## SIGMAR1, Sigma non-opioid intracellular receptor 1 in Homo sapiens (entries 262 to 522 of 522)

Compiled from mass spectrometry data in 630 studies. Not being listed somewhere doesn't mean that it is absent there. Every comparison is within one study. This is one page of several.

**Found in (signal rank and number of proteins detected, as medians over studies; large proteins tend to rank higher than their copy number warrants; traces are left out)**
- SW620 cells; rank 3400 of 7200 (2 studies, 2000 to 4800)
- LPS141 cells; rank 3300 of 6600 (1 study)
- pancreatic stellate cells; rank 2600 of 4200 (1 study)
- medulloblastoma; rank 3500 of 7700 (2 studies, 2700 to 4400)
- pancreatic islets; rank 3100 of 5800 (2 studies, 2900 to 3200)
- craniopharyngioma; rank 2400 of 3600 (1 study)
- SKM-1 cells; rank 3100 of 6000 (1 study)
- cerebral cortex; rank 3200 of 6100 (2 studies, 2500 to 3800)
- Capan-2 cells; rank 2900 of 4900 (1 study)
- MM6 cells; rank 3100 of 5900 (1 study)
- MelJuSo cells; rank 2900 of 5000 (2 studies, 1900 to 3900)
- HSMM-C3 cells; rank 2600 of 4100 (1 study)
- induced hepatocytes; rank 3100 of 5900 (1 study)
- cancer cell lines; rank 3300 of 6600 (1 study)
- HaCaT cells; rank 3900 of 9000 (2 studies, 2000 to 5700)
- transplanted colon organoids; rank 2800 of 4700 (1 study)
- neuroblastoma cells; rank 2500 of 3800 (1 study)
- AML blasts; rank 2900 of 5000 (1 study)
- adrenal gland; rank 3300 of 6300 (1 study)
- vertebra; rank 3100 of 5700 (1 study)
- AsPC-1 cells; rank 3400 of 6700 (1 study)
- perirhinal cortex; rank 2900 of 4900 (1 study)
- skin organoid epidermis; rank 3500 of 7100 (1 study)
- NT2-D1 cells; rank 2900 of 4800 (1 study)
- Kasumi-1 cells; rank 3000 of 5200 (2 studies, 2600 to 3400)
- ERα-CALUX cells; rank 2800 of 4700 (1 study)
- SK-MEL-147 cells; rank 3700 of 8000 (1 study)
- Mono-Mac-6 cells; rank 3200 of 6000 (1 study)
- KM12 cells; rank 3400 of 6700 (1 study)
- interventricular septum; rank 3100 of 5400 (1 study)
- KYSE-270 cells; rank 3800 of 8300 (1 study)
- HFF-1 cells (Homo sapiens with Human betaherpesvirus 5); rank 3000 of 5100 (1 study)
- COR-L24 cells; rank 3900 of 8500 (1 study)
- astrocytes (Homo sapiens with Human immunodeficiency virus 1 with Severe acute respiratory syndrome coronavirus 2); rank 3100 of 5600 (1 study)
- carotid atherosclerotic plaque; rank 2800 of 4400 (1 study)
- Calu-3 cells; rank 3700 of 7400 (2 studies, 3000 to 4300)
- DKFZ-BT66 cells; rank 3200 of 5700 (1 study)
- peripheral blood leukemia cells; rank 3200 of 5600 (2 studies, 2700 to 3700)
- breast; rank 3600 of 7300 (1 study)
- BT-20 cells; rank 3300 of 6000 (2 studies, 1000 to 5600)
- OVCAR-8 cells; rank 3300 of 6000 (1 study)
- Huh7 cells (Homo sapiens with SARS coronavirus); rank 3500 of 6500 (1 study)
- astrocytes (Homo sapiens with Severe acute respiratory syndrome coronavirus 2); rank 3200 of 5600 (1 study)
- iPSC-derived cardiac cells; rank 3600 of 6800 (1 study)
- stem cell-derived islets; rank 3000 of 4700 (1 study)
- HFF cells infected with parasites (Toxoplasma gondii with Homo sapiens); rank 2800 of 4000 (1 study)
- NCI-H2030 cells; rank 3400 of 6200 (1 study)
- TT cells; rank 3900 of 8100 (1 study)
- HBEC3-KT cells; rank 3000 of 4600 (1 study)
- Huh7 cells; rank 3800 of 7300 (10 studies, middle half 3000 to 4800)
- A549-ACE2 cells (Homo sapiens with Severe acute respiratory syndrome coronavirus 2); rank 3200 of 5400 (2 studies, 2700 to 3800)
- Panc-1 cells; rank 3600 of 6600 (3 studies, 2400 to 4500)
- synovial fibroblasts; rank 3400 of 6000 (1 study)
- bone marrow mesenchymal stem cells; rank 3300 of 5500 (2 studies, 1800 to 4800)
- entorhinal cortex; rank 3100 of 4800 (1 study)
- LNCaP AI cells; rank 3600 of 6700 (1 study)
- nasal epithelium ALI culture (Homo sapiens with Severe acute respiratory syndrome coronavirus 2); rank 2900 of 4300 (1 study)
- ovarian clear cell carcinoma cells; rank 3500 of 6100 (1 study)
- Caco-2 cells (Homo sapiens with Severe acute respiratory syndrome coronavirus 2); rank 3200 of 5200 (3 studies, 3200 to 4800)
- H4 cells; rank 3200 of 5100 (1 study)
- CA1 region of hippocampus; rank 3300 of 5300 (1 study)
- ME-1 cells; rank 3400 of 5800 (1 study)
- hippocampus; rank 3300 of 5300 (1 study)
- nasal epithelium ALI culture; rank 3000 of 4300 (1 study)
- N/TERT-1 keratinocytes; rank 3800 of 6900 (1 study)
- A549 cells (Homo sapiens with Influenza A virus); rank 4300 of 8600 (3 studies, 2600 to 4900)
- Huh7 cells (Homo sapiens with MERS coronavirus); rank 3800 of 6900 (1 study)
- ARPE-19 cells; rank 3700 of 6600 (2 studies, 2700 to 4800)
- CaOV3 cells; rank 3300 of 5000 (1 study)
- cervical squamous cell carcinoma cells; rank 3700 of 6300 (1 study)
- GSC456 glioblastoma stem cells; rank 3900 of 7000 (1 study)
- PSN1 cells; rank 4400 of 8900 (1 study)
- SH-SY5Y cells; rank 4100 of 7500 (7 studies, 2400 to 5900)
- pancreas; rank 3700 of 6200 (3 studies, 2600 to 4300)
- DKFZ-BT40 cells; rank 3500 of 5600 (1 study)
- lung; rank 4100 of 7300 (2 studies, 2200 to 5900)
- KG-1 cells; rank 3700 of 6000 (1 study)
- MCF7 cells; rank 4100 of 7200 (5 studies, 1300 to 5500)
- NCI-H660 cells; rank 4700 of 9500 (1 study)
- K562 cells; rank 3900 of 6600 (10 studies, middle half 3100 to 4900)
- pericytes; rank 3900 of 6500 (1 study)
- H1299 cells; rank 4100 of 7300 (3 studies, 2200 to 4800)
- NCI-H292 cells; rank 3800 of 6000 (1 study)
- ML-2 cells; rank 3700 of 5800 (1 study)
- SIG-M5 cells; rank 3700 of 5800 (1 study)
- KURAMOCHI cells; rank 3500 of 5100 (1 study)
- H441 cells; rank 4300 of 7700 (2 studies, 3600 to 5100)
- bronchial epithelial cells; rank 3700 of 5500 (1 study)
- ovarian tumor; rank 4200 of 7300 (3 studies, 4100 to 5000)
- osteosarcoma cells; rank 4200 of 7100 (1 study)
- AGS cells; rank 4100 of 6500 (2 studies, 3500 to 4600)
- 1321N1 cells; rank 5200 of 11000 (1 study)
- articular chondrocytes; rank 4300 of 7200 (1 study)
- 1BR3-hTERT cells; rank 4400 of 7400 (1 study)
- A375R cells; rank 3800 of 5600 (1 study)
- A549 cells (Homo sapiens with Human adenovirus C serotype 5); rank 3800 of 5600 (1 study)
- SNU-423 cells; rank 4200 of 6600 (1 study)
- OCI-AML2 cells; rank 4000 of 6100 (1 study)
- iPSC-derived astrocytes (Homo sapiens with JC polyomavirus); rank 4500 of 7600 (1 study)
- colon cancer cells; rank 4100 of 6100 (1 study)
- colorectal cancer organoids; rank 4200 of 6200 (1 study)
- pericytes (Homo sapiens with Human immunodeficiency virus 1 with Severe acute respiratory syndrome coronavirus 2); rank 4300 of 6500 (1 study)
- OPM-2 cells; rank 4800 of 8100 (1 study)
- SaOS-2 cells; rank 4500 of 7000 (1 study)
- Merkel cell carcinoma xenograft tumor (Homo sapiens with Mus musculus); rank 5600 of 11000 (1 study)
- Hep3B2.1-7 cells; rank 4400 of 6600 (1 study)
- GAMG cells; rank 4500 of 7000 (2 studies, 4100 to 5000)
- U937 cells; rank 4700 of 7300 (1 study)
- pericytes (Homo sapiens with Severe acute respiratory syndrome coronavirus 2); rank 4500 of 6500 (1 study)
- MEL202 R625G-DEG cells; rank 5000 of 7900 (1 study)
- embryoid bodies; rank 5400 of 9000 (1 study)
- lentoid bodies; rank 5300 of 8700 (1 study)
- embryonic stem cells; rank 5100 of 8100 (4 studies, 2600 to 6500)
- Huh7 cells (Homo sapiens with Severe acute respiratory syndrome coronavirus 2); rank 5000 of 7600 (1 study)
- kidney tubular epithelial cells; rank 5600 of 9200 (1 study)
- KCNR cells; rank 5700 of 8700 (1 study)
- trophectoderm-like cells; rank 5700 of 8600 (1 study)
- MAST109 cells; rank 5800 of 8700 (1 study)
- head and neck squamous cell carcinoma tumor; rank 6000 of 9200 (1 study)
- iPSC-derived neural cells; rank 5700 of 8300 (1 study)
- Mast97 cells; rank 5900 of 8700 (1 study)
- colorectal tumor; rank 6300 of 10000 (1 study)
- SNU-C5 cells (Homo sapiens with Escherichia coli); rank 6100 of 9100 (1 study)

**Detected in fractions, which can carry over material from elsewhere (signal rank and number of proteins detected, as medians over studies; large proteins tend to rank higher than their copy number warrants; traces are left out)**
- HEK293T cells, SEC61b-positive ER membrane vesicles; rank 90 of 1700 (1 study)
- HEK293T cells, REEP5-positive ER membrane vesicles; rank 160 of 3700 (1 study)
- ARPE-19 cells, late endosomes; rank 260 of 2400 (1 study)
- umbilical vein endothelial cells, mitochondria; rank 310 of 2900 (1 study)
- HEK293T cells, mitochondria; rank 320 of 2900 (1 study)
- lung adenocarcinoma cell lines, membranes; rank 290 of 2200 (1 study)
- SHEP21N cells, membranes; rank 390 of 3200 (1 study)
- IMR-90 cells, soluble fraction; rank 610 of 7100 (1 study)
- IMR-90 cells, insoluble fraction; rank 660 of 7300 (1 study)
- fibroblasts, mitochondria-enriched membranes; rank 490 of 3100 (1 study)
- liver, microsomes; rank 580 of 3800 (1 study)
- U2OS cells, mitochondria-enriched membranes; rank 650 of 3900 (1 study)
- induced pluripotent stem cells, mitochondria-enriched membranes; rank 620 of 3300 (1 study)
- HEK293F cells, microsomes; rank 680 of 3500 (1 study)
- DOK cells, migrasomes; rank 540 of 2300 (1 study)
- foreskin fibroblasts, cytoplasm; rank 930 of 5900 (1 study)
- ARPE-19 cells, early endosomes; rank 660 of 2600 (1 study)
- Caco-2 cells, membranes; rank 690 of 2600 (1 study)
- liver, low-speed pellet; rank 840 of 3600 (1 study)
- U2OS cells, mitochondrial membranes; rank 870 of 3600 (1 study)
- HEK293T cells, microsomes; rank 1200 of 6400 (1 study)
- rhabdomyosarcoma cells, membranes; rank 1000 of 4500 (1 study)
- PNT2 cells, membranes; rank 900 of 3000 (1 study)
- vascular smooth muscle cells, extracellular vesicles; rank 1100 of 3900 (1 study)
- BEAS-2B cells, cytoplasm; rank 1100 of 3800 (1 study)
- HCT116 cells, nucleus; rank 1400 of 4700 (1 study)
- metastatic melanoma tissue, extracellular vesicles; rank 1800 of 6000 (1 study)
- glioblastoma cells, mitochondria-associated membranes; rank 2200 of 7500 (1 study)

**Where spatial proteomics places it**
- endoplasmic reticulum; Flp-In 293 cells, MRC-5 cells, fibroblasts, liver, HEK293 cells, A549 cells

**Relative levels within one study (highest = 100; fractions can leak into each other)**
- BT-549 cells 100, HCC70 cells 90, HCC1569 cells 63, HCC1937 cells 56, down to LCC2 cells 32
- HCC2157 cells 100, BT-549 cells 51, MDA-MB-468 cells 42, HCC1599 cells 39, down to SUM185PE cells 33
- hepatocytes 100, hepatic stellate cells 23, liver sinusoidal endothelial cells 14, Kupffer cells 10
- foreskin fibroblasts 100, embryoid bodies 65, embryonic stem cells 48
- foreskin fibroblasts 100, embryoid bodies 55, embryonic stem cells 45
- HL-60 cells 100, MM1 cells 75, SKM-1 cells 53, PLB-985 cells 51, down to MV4-11 cells 17
- SH-4 cells 100, SK-MEL-3 cells 57, A375 cells 43, RPMI-7951 cells 40, down to SK-MEL-1 cells 8
- SEM cells 100, ALL-PO cells 96, A3 cells 90, MOLT-14 cells 88, down to COG-LL-394h cells 37
- Caco-2 cells membranes 100, PNT2 cells membranes 73, SK-BR-3 cells membranes 10
- HuH-1 cells 100, PLC/PRF/5 cells 82, HuH-6 cells 55, SNU-387 cells 41, down to HLE cells 17
- SK-MEL-2 cells 100, BLM cells 59, Jurkat cells 54, NCI-H1975 cells 51, down to MCF7 cells 8
- AsPC-1 cells 100, SW1990 cells 29, HPAC cells 28, MIA PaCa-2 cells 17, down to PANC-1 cells 4
- HuH-1 cells 100, PLC/PRF/5 cells 82, Huh-6 cells 55, SNU-387 cells 41, down to PH5CH-LTm cells 12
- astrocytes 100, GIN28 cells 89, GIN31 cells 51, GIN8 cells 35
- NOMO-1 cells 100, MOLM-16 cells 25, K562 cells 15
- BT-549 cells 100, MCF10A cells 86, MDA-MB-231 cells 2
- fractions of HEK293T cells: REEP5-positive ER membrane vesicles 100, microsomes 9, whole 3
- fractions of HEK293T cells: SEC61b-positive ER membrane vesicles 100, microsomes 9, whole 4
- fractions of MDA-MB-231 cells: motile vesicles 100, large extracellular vesicles 52, blebbisomes 41, small extracellular vesicles 3

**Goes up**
- adipogenic differentiation (14 days) vs undifferentiated — human bone marrow-derived mesenchymal stromal cells expanded in culture — 2.2× (n=5)
- differentiated cells vs stem cells — differentiated epithelial cells of human colon organoids grown in vitro vs stem cells of human colon organoids grown in vitro — 1.5× (n=3)
- cortical organoids (IDMA medium) vs undifferentiated iPSCs — 10-week cortical organoids differentiated from human induced pluripotent stem cells vs human induced pluripotent stem cells (UCLiOO017-A-1 line) — quantified only in IDMA organoid (n=3)
- cortical organoids (BrainPhys medium) vs undifferentiated iPSCs — 10-week cortical organoids differentiated from human induced pluripotent stem cells vs human induced pluripotent stem cells (UCLiOO017-A-1 line) — quantified only in BrainPhys organoid (n=3)
- STM METTL3 inhibitor vs DMSO — cultured human cells — 1.4× (n=4)
- embryoid body differentiation vs undifferentiated stem cells — embryoid bodies differentiated from human H9 embryonic stem cells vs human H9 embryonic stem cells — 1.3× (n=3)
- MRPS27 knockout vs wild type — human HEK293 cells — 1.6× (n=4)
- ATP5MG-tFT expression vs no fusion protein — human HEK293 Flp-In T-REx cells — quantified only in ATP5MG-tFT (n=4)
- hypoxia (1% O2, 1 week) vs normoxia (21% O2) — human HEK293 wild-type cells — 2.8× (n=3)
- MG132 vs DMSO in cysteine-free medium — human HEK293T cells — 3.1× (n=4)
- narciclasine (24 h) vs DMSO — human HMC3 microglial cells — 1.9× (n=3)
- Torin2 (24 h) vs DMSO — human HMC3 microglial cells — 1.7× (n=3)
- RSL3 vs vehicle (DMSO) — human HT-1080 fibrosarcoma cells — 1.3× (n=3)
- day 7 vs day 0 of differentiation — human imBMEP-A immortalized bone marrow erythroid progenitor cells — 1.8× (n=8)
- Inflachromene (5 days) vs untreated — proliferative early-passage human IMR90 lung fibroblasts — 2× (n=3)
- hydrogen peroxide (2 h, lysed 24 h later) vs untreated — proliferative early-passage human IMR90 lung fibroblasts — 1.7× (n=3)
- Ngn2-induced neurons (18 days) vs hiPSCs — human hiPSC-derived Ngn2-induced neurons vs human hiPSCs — 2.1× (n=2)
- day 1 vs day 0 of neuronal differentiation — H9 human embryonic stem cells differentiating into induced neurons by NGN2 induction — 1.5× (n=2)
- day 2 vs day 0 of neuronal differentiation — H9 human embryonic stem cells differentiating into induced neurons by NGN2 induction — 2.6× (n=2)
- day 4 vs day 0 of neuronal differentiation — H9 human embryonic stem cells differentiating into induced neurons by NGN2 induction — 2.2× (n=2)
- day 6 vs day 0 of neuronal differentiation — H9 human embryonic stem cells differentiating into induced neurons by NGN2 induction — 1.8× (n=2); this study has 5 more such comparisons
- ATG12 knockout vs wild type — human H9 embryonic stem cell-derived induced neurons at day 20 of differentiation — 1.3× (n=4)
- day 60 vs day 5 of maturation, cTnC D65A mutant — human iPSC-derived cardiomyocytes — 13× (n=3)
- day 4 of differentiation vs day 0 iPSCs — human Ff-I01 iPSCs differentiated into hepatocyte-like cells in 2D culture — 2.3× (n=2)
- day 13 of differentiation vs day 0 iPSCs — human Ff-I01 iPSCs differentiated into hepatocyte-like cells in 2D culture — 1.6× (n=3)
- day 17 of differentiation vs day 0 iPSCs — human Ff-I01 iPSCs differentiated into hepatocyte-like cells in 2D culture — 8.1× (n=2)
- day 21 of differentiation vs day 0 iPSCs — human Ff-I01 iPSCs differentiated into hepatocyte-like cells in 2D culture — 14× (n=3)
- hepatocellular carcinoma vs intrahepatic cholangiocarcinoma on normal liver — fresh-frozen tumour tissue from patients with liver or bile duct cancers — 8.4× (n=6)
- MALAT1 knockdown vs negative control — human LM3 hepatocellular carcinoma cells — quantified only in MALAT1 knockdown (n=3)
- formalin-fixed paraffin-embedded vs fresh frozen preservation — WHO grade I meningioma tumour tissue from patients — 3× (n=8)
- RMC-7977 (168 h) vs DMSO — human PANC-1 pancreatic cancer cells — 2.3× (n=3)
- day 59 duct-like organoids vs day 13 pancreatic progenitors — pancreatic cells differentiated in vitro from human embryonic stem cell line HUES8 — 1.8× (n=3)
- 5 uM brequinar (24 h) vs DMSO — human PaTu-8988T pancreatic cancer cells — 1.6× (n=3)
- long-term zinc treatment vs untreated — human PC-3 prostate cancer cells — 2.3× (n=3)
- differentiated vs undifferentiated, wild type — human SH-SY5Y neuroblastoma cells — quantified only in Diff WT (n=3)
- differentiation for 10 days vs undifferentiated, wild type — human SH-SY5Y neuroblastoma cells — 1.9× (n=3)
- abrocitinib 4 weeks vs before treatment, lesional skin — skin tape strips from adults with moderate-to-severe atopic dermatitis, abrocitinib arm — 2.4× (n=11)
- DOT1L inhibitor plus EZH2 inhibitor vs DMSO — human SU-DHL-6 diffuse large B cell lymphoma cells — 1.5× (n=4)
- PMA-differentiated M0 macrophages vs undifferentiated THP-1 monocytes — PMA-differentiated human THP-1 macrophages vs human THP-1 cells — 1.8× (n=3)

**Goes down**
- triple-negative breast tumor vs matched adjacent non-tumor tissue — surgically resected breast tissue from patients with triple-negative breast cancer — 2.4× (n=9)
- day 43 vs day 0 of differentiation — human cerebral organoids derived from stem cells — 1.3× (n=4)
- sodium butyrate (0.5 mM, 5 days) vs undifferentiated — human HL-60 clone 15 cells — 1.6× (n=4)
- sodium butyrate plus IL-5 (5 days) vs undifferentiated — human HL-60 clone 15 cells — 1.6× (n=4)
- 25 µM mitragynine (24 h) vs DMSO vehicle — human HT-29 colorectal adenocarcinoma cells — 2× (n=5)
- 50 µM mitragynine (24 h) vs DMSO vehicle — human HT-29 colorectal adenocarcinoma cells — 1.6× (n=5)
- iPSC 201B7 vs parental dermal fibroblasts — human induced pluripotent stem cells 201B7 vs human dermal fibroblasts HDF1388 in culture — 5.1× (n=3)
- lymphocyte-rich hepatocellular carcinoma vs adjacent normal tissue — formalin-fixed paraffin-embedded liver tissue from patients with hepatocellular carcinoma — 1.8× (n=13)
- day 15 of differentiation vs day 0, wild type — human LUHMES cells differentiated towards neurons in culture — 1.9× (n=3)
- long-term estrogen deprivation vs parental regular medium — human MCF7 breast cancer cells — 2.3× (n=3)
- MDA-MB-231 triple-negative breast cancer cells vs non-tumorigenic MCF-10A cells — human MDA-MB-231 breast cancer cells vs human MCF-10A breast epithelial cells — 11× (n=9)
- PC3 prostate cancer cells vs benign RWPE-1 cells, both in MEM — human PC3 prostate cancer cells vs human RWPE-1 benign prostate epithelial cells — 2.7× (n=3)
- retinoic acid (7 days) vs vehicle — human SH-SY5Y neuroblastoma cells — quantified only in vehicle 7 d (n=3)

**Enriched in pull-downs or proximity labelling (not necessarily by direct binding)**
- calnexin-HA pull-down vs untagged-cell pull-down, mock-infected — anti-HA pull-downs of ER-enriched post-mitochondrial fractions from human A549 cells — quantified only in CNX-HA mock (n=6)
- TurboID-KCNK3 pull-down vs YFP or empty-vector control — streptavidin pull-downs of biotinylated proteins from human cells expressing TurboID constructs — quantified only in TurboID-KCNK3 (n=4)
- TXNDC15-GFP pull-down vs control IP — GFP pull-downs from human cultured epithelial cells — quantified only in TXNDC15-GFP IP (n=2)
- x-alk-IAA probe with UV vs DMSO vehicle — neutravidin pull-downs of clicked probe-labeled proteins from human epithelial cancer cells — quantified only in x-alk-IAA UV (n=4)
- x-alk-IAA probe with UV vs without UV — neutravidin pull-downs of clicked probe-labeled proteins from human epithelial cancer cells — quantified only in x-alk-IAA UV (n=4)
- x-alk-TA probe with UV vs without UV — neutravidin pull-downs of clicked probe-labeled proteins from human epithelial cancer cells — 2.2× (n=4)
- TurboID-CFTR WT pull-down vs non-transfected cells — streptavidin pull-downs of biotinylated proteins from human HEK293 cells — quantified only in TurboID-CFTR WT (n=4)
- SLC12A6 pull-down vs GFP-SH control pull-down — Strep-Tactin pull-downs from human HEK293 cells with doxycycline-induced tagged protein expression — quantified only in SLC12A6 bait (n=2)
- SLC6A8 wild-type pull-down vs GFP alone — Strep-Tactin pull-downs from human HEK293 Jump-In cells expressing Strep-HA tagged bait — quantified only in SLC6A8 WT (n=2)
- SLC4A2 pull-down vs GFP alone — StrepTactin pull-downs from doxycycline-induced human HEK 293 cells overexpressing a Strep-HA-tagged bait — quantified only in SLC4A2 (n=2)
- TurboID-NUDT5 vs TurboID-GFP — streptavidin pull-downs from human HEK293 Flp-In cells expressing doxycycline-induced TurboID-NUDT5, grown with adenosine and biotin vs streptavidin pull-downs from human HEK293 Flp-In cells expressing doxycycline-induced TurboID-GFP, grown with adenosine and biotin — 2.6× (n=3)
- hydroxylamine-treated (S-palmitoylated protein enrichment) vs no hydroxylamine control — acyl-biotin exchange streptavidin pull-downs from human HEK293 cells — quantified only in hydroxylamine (n=4)
- ARL6IP1 homodimer (V1-ARL6IP1/V2-ARL6IP1) pull-down vs Venus control — GFP-Trap pull-downs from human HEK293T cells transiently expressing split-Venus constructs — quantified only in ARL6IP1 homodimer (n=3)
- ARL6IP1-FAM134B heterodimer (V1-ARL6IP1/V2-FAM134B) pull-down vs Venus control — GFP-Trap pull-downs from human HEK293T cells transiently expressing split-Venus constructs — quantified only in Heterodimer (n=3)
- FAM134C homodimer pull-down vs Venus fragments alone — anti-GFP pull-downs from human HEK293T cells transiently expressing split-Venus fragments — quantified only in FAM134C homodimer (n=3)
- FAM134B BiCAP pull-down vs control vector pull-down — anti-GFP BiCAP pull-downs from human HEK293T cells co-expressing V1 and V2 constructs — 13× (n=3)
- FAM134B BiCAP pull-down vs control vector pull-down, both with Torin 1 — anti-GFP BiCAP pull-downs from human HEK293T cells co-expressing V1 and V2 constructs — 28× (n=3)
- SFB-FAM134B pull-down vs SFB-empty pull-down, both with non-targeting siRNA — pull-downs of SFB-tagged proteins from human HEK293T cells — quantified only in FAM134B NT (n=3)
- GPER1-APEX2 proximity labelling vs APEX2-NES control — streptavidin pull-downs of biotinylated proteins from human HEK293T cells transiently expressing APEX2 fusion proteins — 6.7× (n=3)
- GPER1-APEX2 with estradiol vs APEX2-NES control — streptavidin pull-downs of biotinylated proteins from human HEK293T cells transiently expressing APEX2 fusion proteins — 8.3× (n=3)
- ER-tag anti-HA IP vs control-tag IP — human HEK293T cells expressing EMC3-mScarlet epitope-tag constructs — quantified only in ER IP (n=3)
- 673A-Ald probe pull-down vs DMSO no-probe control — streptavidin pull-downs from human cells with doxycycline-induced NRAS Q61R expression after 14 days of senescence induction — quantified only in 673A-Ald probe (n=4)
- HA-FLAG-CCNF pull-down vs HA-FLAG-TBC1D7 pull-down — anti-HA pull-downs from human SH-SY5Y cells stably expressing HA-FLAG-tagged proteins — quantified only in CCNF bait (n=3)
- GFP-FAM134B pull-down vs GFP alone — anti-GFP pull-downs from human U2OS cells — 7× (n=3)
- Cav-1 pull-down vs IgG isotype control pull-down — anti-Cav-1 pull-downs from human XG-21 myeloma cells vs anti-IgG isotype control pull-downs from human XG-21 myeloma cells — quantified only in Cav-1 IP (n=5)

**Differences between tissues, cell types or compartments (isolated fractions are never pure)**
- density fraction 7 (mitochondria-enriched EVs) vs fraction 4 (endo-lysosomal-enriched EVs) — extracellular vesicles isolated by density gradient from postmortem brain tissue of individuals with Alzheimer's disease — 1.7× higher (n=8)
- membrane/organelle fraction vs cytosol, resting cells — Homo sapiens CD4+ T cells — 3.2× higher (n=3)
- isolated cerebral vessels vs bulk cortical tissue — cortical brain tissue of healthy adult humans — 5.3× higher (n=4)
- foreskin fibroblasts vs H9 embryonic stem cells — Homo sapiens — 2.1× higher (n=3)
- foreskin fibroblasts vs HS980 embryonic stem cells — Homo sapiens — 2.2× higher (n=3)
- nuclear vs cytoplasmic fraction, mock-infected — Homo sapiens foreskin fibroblasts — 2.8× lower (n=3)
- microsomes vs cell lysate — human HEK293T cells expressing cleavable epitope-tagged REEP5 — 2.7× higher (n=3)
- microsomes vs cell lysate — human HEK293T cells expressing cleavable epitope-tagged SEC61b — 2× higher (n=3)
- hepatic stellate cells vs hepatocytes — Homo sapiens — 4.2× lower (n=3)
- KURAMOCHI vs OVSAHO cells — Homo sapiens — 2.1× lower (n=6)
- liver sinusoidal endothelial cells vs hepatocytes — Homo sapiens — 6.8× lower (n=3)
- MoVes vs small EVs — extracellular vesicles from human MDA-MB-231 breast cancer cells — 38× higher (n=3)
- ductal organoids vs exocrine tissue — Homo sapiens — 2.9× higher (n=2)